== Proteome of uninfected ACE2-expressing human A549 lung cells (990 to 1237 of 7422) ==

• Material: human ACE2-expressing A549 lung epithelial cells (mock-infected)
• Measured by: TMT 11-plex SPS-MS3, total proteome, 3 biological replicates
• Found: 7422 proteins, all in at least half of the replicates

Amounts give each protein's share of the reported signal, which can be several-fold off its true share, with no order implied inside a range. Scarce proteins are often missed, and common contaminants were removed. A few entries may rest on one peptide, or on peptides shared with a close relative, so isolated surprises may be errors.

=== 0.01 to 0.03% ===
• ATP-binding cassette sub-family F member 1 (ABCF1)
• 3-ketoacyl-CoA thiolase, mitochondrial (ACAA2)
• Long-chain-fatty-acid--CoA ligase 4 (ACSL4)
• Actin-related protein 3 (ACTR3)
• Acireductone dioxygenase (ADI1)
• Adenosine kinase (ADK)
• Acylglycerol kinase, mitochondrial (AGK)
• Adenosylhomocysteinase 3 (AHCYL2)
• Aminoacyl tRNA synthase complex-interacting multifunctional protein 1 (AIMP1)
• A-kinase anchor protein 12 (AKAP12)
• A-kinase anchor protein 9 (AKAP9)
• RAC-beta serine/threonine-protein kinase (AKT2)
• Delta-1-pyrroline-5-carboxylate dehydrogenase, mitochondrial (ALDH4A1)
• THO complex subunit 4 (ALYREF)
• Anillin (ANLN)
• AP-3 complex subunit delta-1 (AP3D1)
• Apoptosis inhibitor 5 (API5)
• Adipocyte plasma membrane-associated protein (APMAP)
• Actin-related protein 2/3 complex subunit 3 (ARPC3)
• Plasma membrane calcium-transporting ATPase 1 (ATP2B1)
• V-type proton ATPase catalytic subunit A (ATP6V1A)
• Transcriptional regulator ATRX (ATRX)
• Ataxin-10 (ATXN10)
• Bleomycin hydrolase (BLMH)
• eIF5-mimic protein 1 (BZW2)
• F-actin-capping protein subunit alpha-1 (CAPZA1)
• F-actin-uncapping protein LRRC16A (CARMIL1)
• Chromobox protein homolog 1 (CBX1)
• CD2-associated protein (CD2AP)
• CD63 antigen (CD63)
• CD9 antigen (CD9)
• Chromodomain-helicase-DNA-binding protein 3 (CHD3)
• Charged multivesicular body protein 2a (CHMP2A)
• Anamorsin (CIAPIN1)
• Citron Rho-interacting kinase (CIT)
• ATP-dependent clpX-like chaperone, mitochondrial (CLPX)
• Protein canopy homolog 2 (CNPY2)
• Coatomer subunit gamma-2 (COPG2)
• COP9 signalosome complex subunit 4 (COPS4)
• Complexin-2 (CPLX2)
• Carnitine O-palmitoyltransferase 2, mitochondrial (CPT2)
• Tyrosine-protein kinase CSK (CSK)
• Casein kinase II subunit alpha (CSNK2A1)
• Cleavage stimulation factor subunit 2 tau variant (CSTF2T)
• C-terminal-binding protein 2 (CTBP2)
• Cytoplasmic FMR1-interacting protein 2 (CYFIP2)
• Dehydrogenase/reductase SDR family member 7 (DHRS7)
• Dihydrolipoyllysine-residue succinyltransferase component of 2-oxoglutarate dehydrogenase complex, mitochondrial (DLST)
• Dynamin-2 (DNM2)
• DNA (cytosine-5)-methyltransferase 1 (DNMT1)
• Dystonin (DST)
• Cytoplasmic dynein 1 intermediate chain 2 (DYNC1I2)
• Cytoplasmic dynein 1 light intermediate chain 1 (DYNC1LI1)
• Enoyl-CoA hydratase, mitochondrial (ECHS1)
• Elongation factor-like GTPase 1 (EFL1)
• Epidermal growth factor receptor (EGFR)
• EH domain-binding protein 1 (EHBP1)
• Eukaryotic translation initiation factor 2A (EIF2A)
• Eukaryotic translation initiation factor 3 subunit D (EIF3D)
• Eukaryotic translation initiation factor 3 subunit G (EIF3G)
• Eukaryotic initiation factor 4A-I (EIF4A1)
• Epiplakin (EPPK1)
• Eukaryotic peptide chain release factor subunit 1 (ETF1)
• Persulfide dioxygenase ETHE1, mitochondrial (ETHE1)
• Exocyst complex component 5 (EXOC5)
• Exocyst complex component 7 (EXOC7)
• Exosome complex component 10 (EXOSC10)
• pre-rRNA 2'-O-ribose RNA methyltransferase FTSJ3 (FTSJ3)
• Lysosomal alpha-glucosidase (GAA)
• Galactose mutarotase (GALM)
• N-acetylgalactosaminyltransferase 7 (GALNT7)
• GDP-L-fucose synthase (GFUS)
• Glutathione hydrolase 1 proenzyme (GGT1)
• Golgi apparatus protein 1 (GLG1)
• Guanine nucleotide-binding protein subunit alpha-13 (GNA13)
• Glycerol-3-phosphate dehydrogenase, mitochondrial (GPD2)
• G-rich sequence factor 1 (GRSF1)
• Histone H1.0 (H1-0)
• Histone H1.4 (H1-4)
• Histidine--tRNA ligase, cytoplasmic (HARS1)
• Histone acetyltransferase type B catalytic subunit (HAT1)
• E3 ubiquitin-protein ligase HECTD1 (HECTD1)
• Beta-hexosaminidase subunit beta (HEXB)
• Adenosine 5'-monophosphoramidase HINT1 (HINT1)
• High mobility group protein B2 (HMGB2)
• Heme oxygenase 2 (HMOX2)
• 15-hydroxyprostaglandin dehydrogenase [NAD(+)] (HPGD)
• Hydroxysteroid dehydrogenase-like protein 2 (HSDL2)
• Inverted formin-2 (INF2)
• Integrin beta-5 (ITGB5)
• Inositol 1,4,5-trisphosphate-gated calcium channel ITPR3 (ITPR3)
• Kinesin-like protein KIF11 (KIF11)
• Kinesin-like protein KIF13B (KIF13B)
• Laminin subunit gamma-1 (LAMC1)
• DNA ligase 3 (LIG3)
• LIM domain and actin-binding protein 1 (LIMA1)
• LIM and cysteine-rich domains protein 1 (LMCD1)
• Mitotic spindle assembly checkpoint protein MAD1 (MAD1L1)
• Mitogen-activated protein kinase 1 (MAPK1)
• MARCKS-related protein (MARCKSL1)
• Methionine--tRNA ligase, cytoplasmic (MARS1)
• Membrane-bound acylglycerophosphatidylinositol O-acyltransferase MBOAT7 (MBOAT7)
• Methylcrotonoyl-CoA carboxylase beta chain, mitochondrial (MCCC2)
• Melanoma inhibitory activity protein 2 (MIA2)
• Transport and Golgi organization protein 1 homolog (MIA3)
• E3 ubiquitin-protein ligase Midline-1 (MID1)
• Melanophilin (MLPH)
• Large ribosomal subunit protein uL11m (MRPL11)
• Large ribosomal subunit protein mL39 (MRPL39)
• Small ribosomal subunit protein mS22 (MRPS22)
• Small ribosomal subunit protein mS23 (MRPS23)
• Metallothionein-1X (MT1X)
• MYG1 exonuclease (MYG1)
• Nucleosome assembly protein 1-like 1 (NAP1L1)
• Alpha-soluble NSF attachment protein (NAPA)
• NAD(P)H-hydrate epimerase (NAXE)
• NADH dehydrogenase [ubiquinone] 1 beta subcomplex subunit 10 (NDUFB10)
• NADH dehydrogenase [ubiquinone] iron-sulfur protein 3, mitochondrial (NDUFS3)
• Ubiquitin-like protein NEDD8 (NEDD8)
• Serine/threonine-protein kinase Nek9 (NEK9)
• Protein NipSnap homolog 2 (NIPSNAP2)
• NACHT, LRR and PYD domains-containing protein 2 (NLRP2)
• Glycylpeptide N-tetradecanoyltransferase 1 (NMT1)
• Nucleolar protein 58 (NOP58)
• Glucocorticoid receptor (NR3C1)
• 5'-nucleotidase (NT5E)
• NEDD8 ultimate buster 1 (NUB1)
• Nucleobindin-2 (NUCB2)
• ADP-sugar pyrophosphatase (NUDT5)
• Nuclear pore complex protein Nup153 (NUP153)
• Nuclear pore complex protein Nup205 (NUP205)
• Protein O-GlcNAcase (OGA)
• Dynamin-like GTPase OPA1, mitochondrial (OPA1)
• Optineurin (OPTN)
• Ubiquitin thioesterase OTUB1 (OTUB1)
• Prolyl 4-hydroxylase subunit alpha-2 (P4HA2)
• Protein kinase C and casein kinase substrate in neurons protein 2 (PACSIN2)
• Serine/threonine-protein kinase PAK 2 (PAK2)
• Serine/threonine-protein kinase PAK 4 (PAK4)
• Protein PALS2 (PALS2)
• Protein PBDC1 (PBDC1)
• Lymphokine-activated killer T-cell-originated protein kinase (PBK)
• Pericentriolar material 1 protein (PCM1)
• PDZ and LIM domain protein 5 (PDLIM5)
• PDZ and LIM domain protein 7 (PDLIM7)
• Pyridoxal kinase (PDXK)
• Profilin-2 (PFN2)
• Multifunctional procollagen lysine hydroxylase and glycosyltransferase LH3 (PLOD3)
• Protein POF1B (POF1B)
• DNA-directed RNA polymerase II subunit RPB2 (POLR2B)
• Serum paraoxonase/arylesterase 2 (PON2)
• Inorganic pyrophosphatase (PPA1)
• Inorganic pyrophosphatase 2, mitochondrial (PPA2)
• Peptidyl-prolyl cis-trans isomerase D (PPID)
• Peptidyl-prolyl cis-trans isomerase-like 1 (PPIL1)
• Serine/threonine-protein phosphatase 6 regulatory subunit 3 (PPP6R3)
• cAMP-dependent protein kinase catalytic subunit beta (PRKACB)
• cAMP-dependent protein kinase type II-alpha regulatory subunit (PRKAR2A)
• Protein kinase C alpha type (PRKCA)
• Serine/threonine-protein kinase PRP4 homolog (PRP4K)
• U4/U6 small nuclear ribonucleoprotein Prp4 (PRPF4)
• Protein PRRC1 (PRRC1)
• Proteasome subunit alpha type-2 (PSMA2)
• Proteasome subunit beta type-1 (PSMB1)
• Proteasome subunit beta type-7 (PSMB7)
• 26S proteasome non-ATPase regulatory subunit 8 (PSMD8)
• Paraspeckle component 1 (PSPC1)
• Prostaglandin E synthase 2 (PTGES2)
• Poly(U)-binding-splicing factor PUF60 (PUF60)
• Ras-related protein Rab-10 (RAB10)
• Ras-related protein Rab-15 (RAB15)
• Ras-related protein Rab-7a (RAB7A)
• Ras-related protein Rab-8A (RAB8A)
• Rab GTPase-binding effector protein 1 (RABEP1)
• mRNA export factor RAE1 (RAE1)
• Retinoblastoma-associated protein (RB1)
• RNA-binding protein 10 (RBM10)
• Splicing factor 45 (RBM17)
• RNA-binding protein 39 (RBM39)
• GTP-binding protein Rheb (RHEB)
• E3 ubiquitin-protein ligase BRE1A (RNF20)
• E3 ubiquitin-protein ligase BRE1B (RNF40)
• Replication protein A 14 kDa subunit (RPA3)
• RNA polymerase II-associated protein 3 (RPAP3)
• Large ribosomal subunit protein eL15 (RPL15)
• Large ribosomal subunit protein eL30 (RPL30)
• Large ribosomal subunit protein uL29 (RPL35)
• Large ribosomal subunit protein eL42 (RPL36A)
• Large ribosomal subunit protein P1 (RPLP1)
• Small ribosomal subunit protein eS12 (RPS12)
• Small ribosomal subunit protein eS28 (RPS28)
• RRP12-like protein (RRP12)
• Reticulon-4 (RTN4)
• Scaffold attachment factor B2 (SAFB2)
• Small COPII coat GTPase SAR1B (SAR1B)
• Serine--tRNA ligase, cytoplasmic (SARS1)
• U4/U6.U5 tri-snRNP-associated protein 1 (SART1)
• Stearoyl-CoA desaturase (SCD)
• Protein scribble homolog (SCRIB)
• Secernin-1 (SCRN1)
• Syntenin-1 (SDCBP)
• Protein SEC13 homolog (SEC13)
• Small glutamine-rich tetratricopeptide repeat-containing protein alpha (SGTA)
• Adapter SH3BGRL (SH3BGRL)
• Electrogenic aspartate/glutamate antiporter SLC25A13, mitochondrial (SLC25A13)
• Mitochondrial adenyl nucleotide antiporter SLC25A24 (SLC25A24)
• Solute carrier family 2, facilitated glucose transporter member 1 (SLC2A1)
• U1 small nuclear ribonucleoprotein A (SNRPA)
• U2 small nuclear ribonucleoprotein B'' (SNRPB2)
• Sorting nexin-12 (SNX12)
• Sorting nexin-3 (SNX3)
• Spartin (SPART)
• Serine palmitoyltransferase 1 (SPTLC1)
• Sorcin (SRI)
• Signal recognition particle 14 kDa protein (SRP14)
• Signal recognition particle subunit SRP72 (SRP72)
• Serine/arginine-rich splicing factor 6 (SRSF6)
• Stomatin-like protein 2, mitochondrial (STOML2)
• E3 ubiquitin-protein ligase CHIP (STUB1)
• Succinate--CoA ligase [ADP-forming] subunit beta, mitochondrial (SUCLA2)
• Succinate--CoA ligase [GDP-forming] subunit beta, mitochondrial (SUCLG2)
• Synaptopodin (SYNPO)
• Tubulin-specific chaperone D (TBCD)
• Very-long-chain enoyl-CoA reductase (TECR)
• Testin (TES)
• Protein TFG (TFG)
• THO complex subunit 2 (THOC2)
• Mitochondrial import inner membrane translocase subunit TIM50 (TIMM50)
• Thioredoxin-related transmembrane protein 1 (TMX1)
• Transportin-3 (TNPO3)
• E3 ubiquitin-protein ligase TRIM47 (TRIM47)
• tRNA (adenine(58)-N(1))-methyltransferase non-catalytic subunit TRM6 (TRMT6)
• Translin (TSN)
• Thioredoxin domain-containing protein 12 (TXNDC12)
• Thioredoxin-like protein 1 (TXNL1)
• Splicing factor U2AF 65 kDa subunit (U2AF2)
• Ubiquilin-2 (UBQLN2)
• UTP--glucose-1-phosphate uridylyltransferase (UGP2)
• General vesicular transport factor p115 (USO1)
• U3 small nucleolar RNA-associated protein 14 homolog A (UTP14A)
• Vesicle-associated membrane protein-associated protein B/C (VAPB)
• Versican core protein (VCAN)
• Vacuolar protein sorting-associated protein 26A (VPS26A)
• WASH complex subunit 5 (WASHC5)
• Xaa-Pro aminopeptidase 1 (XPNPEP1)
• Synaptobrevin homolog YKT6 (YKT6)
• YLP motif-containing protein 1 (YLPM1)
• Zinc finger protein 185 (ZNF185)